== ALPL (Alkaline phosphatase) in Sus scrofa ==

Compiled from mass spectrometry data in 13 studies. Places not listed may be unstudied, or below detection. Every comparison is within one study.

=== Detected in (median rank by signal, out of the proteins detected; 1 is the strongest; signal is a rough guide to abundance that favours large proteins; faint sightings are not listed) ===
- endometrium | #390 of 5100 (1 study)
- kidney | #1100 of 3300 (1 study)
- breast | #890 of 2200 (1 study)
- sperm | #1200 of 1800 (1 study)
- lung | #2200 of 4600 (1 study)
- cerebral cortex | #2600 of 4600 (1 study)
- caudate nucleus | #3300 of 5100 (1 study)
- lung | #3800 of 6100 (1 study)
- anterior pituitary cells | #4000 of 6400 (1 study)

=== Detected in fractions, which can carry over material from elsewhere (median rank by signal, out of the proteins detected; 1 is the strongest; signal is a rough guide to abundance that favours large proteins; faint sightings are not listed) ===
- seminal plasma, extracellular vesicles | #52 of 1500 (4 studies, 16 to 79)

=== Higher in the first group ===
- lung biopsies of anaesthetised Yorkshire pigs; endpoint after lavage and harmful ventilation vs before injury: 3.4x (n=2)

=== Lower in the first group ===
- longissimus dorsi muscle of large-body Lijiang pigs; 6 months vs 0 months old, large-body Lijiang pigs: 2.4x (n=3)